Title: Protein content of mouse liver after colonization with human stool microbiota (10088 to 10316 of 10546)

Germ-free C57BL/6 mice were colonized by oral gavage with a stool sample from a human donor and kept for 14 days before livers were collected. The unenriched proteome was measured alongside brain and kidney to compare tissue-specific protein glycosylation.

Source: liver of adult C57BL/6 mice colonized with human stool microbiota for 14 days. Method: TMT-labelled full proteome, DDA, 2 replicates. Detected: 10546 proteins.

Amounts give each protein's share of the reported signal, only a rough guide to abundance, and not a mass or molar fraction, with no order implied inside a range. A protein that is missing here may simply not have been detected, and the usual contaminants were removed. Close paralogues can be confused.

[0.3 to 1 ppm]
Abtb1; Acvr1; Adcy4; Alkbh1; Alms1; Anxa8; Arl4a; Armc5; Atf7; Atg16l2; B3gat2; B4galt5; Bahd1; Bcl2l14; Bend5; Brinp3; Brms1; Castor1; Ccdc28b; Ccdc40; Ccdc8; Cdc42ep3; Cdkl1; Cep152; Cep83.
Cfap300; Chst15; Clec14a; Cntn5; Cntnap5b; Crybb1; Dcaf12l1; Ddb2; Ddr2; Dedd; Def6; Dok4; Dtx4; Dyrk2; En2; Enc1; Endou; Ephx4; Erich4; Eva1b; Fbln7; Fdxacb1; Fndc10; Fzd3; Gas1.
Gdpd3; Gimap7; Gipc3; Gpc3; Gpn3; Gprin2; Grin2c; Hcn4; Helq; Hexd; Hipk1; Hpdl; Hps4; Htr2c; Hyal2; Ice1; Ifit3b; Igsf10; Il17ra; Ino80e; Ints15; Jade3; Katna1; Kcna5; Kcnn3.
Klhl5; Klhl8; Lamb3; Large1; Lgals4; Lig4; Lrp8; Lrrc61; Lsm11; Mapk4; Mef2c; Mfap2; Mgat5b; Minar1; Msl3; Ncf4; Nipal2; Nod1; Nol4; Nr2c2ap; Nrg1; Nrg3; Nrip1; Nxf3; Oas3.
Patz1; Pcdhga11; Pdgfd; Phc1; Pknox1; Plpp6; Pnma3; Pola1; Poli; Pot1; Ppp1r3e; Prlr; Prxl2c; Ptp4a3; Ptpro; Uncharacterized protein C15orf39 homolog (Q3TEI4); Uncharacterized protein KIAA1755 homolog (Q8BWG4); Rapgef5; Rapsn; Rbl1; Retnla; Rhoc; Rpa3; Rpp25; Rwdd3.
Setdb2; Sh3tc2; Shisa4; Slc38a7; Slitrk6; Smoc2; Sp4; Spns2; Spry1; Srrd; St3gal6; St6galnac4; Sult2b1; Syt16; Tac3; Tada2b; Taf9; Tbc1d30; Tctn1; Tfap2b; Tmem139; Tmem200a; Tox2; Trerf1; Trim27.
Trim67; Trpm4; Tspan31; Tspoap1; Tspyl5; Tusc1; Ube2s; Ust; Utp14b; Vezf1; Wdr76; Ybx2; Zbed3; Zbtb41; Zbtb44; Zmat3; Znf579; Znf654; Znf704; Znf740; Znhit1; Znhit3.

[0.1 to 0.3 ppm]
BC035947; Bend7; Bhlhe40; C2cd3; Cdin1; Cep63; Chek2; Chrnb2; Chst14; Coprs; Dgkk.
Dnaaf19; Dpf1; Egr1; Eif2ak1; Elmod3; Fam118a; Fbxo40; Galnt13; Gimap6; Gimd1; Greb1l.
Hrc; Ifi44; Jarid2; Kcnd1; Mak16; Mapk11; Mex3c; Mks1; Mrnip; Mroh7; Ninl.
Nuak1; Pcdh12; Pcdhga12; Pear1; Pgap6; Rassf7; Rerg; Rnd1; Scmh1; Serpinb2; Slc52a3.
Sox17; Sstr2; Stk40; Tmtc2; Upk2; Vamp3; Vangl2; Wnt5a; Zdhhc13; Zfp292; Zfp446.
Zfpm2; Zmynd10.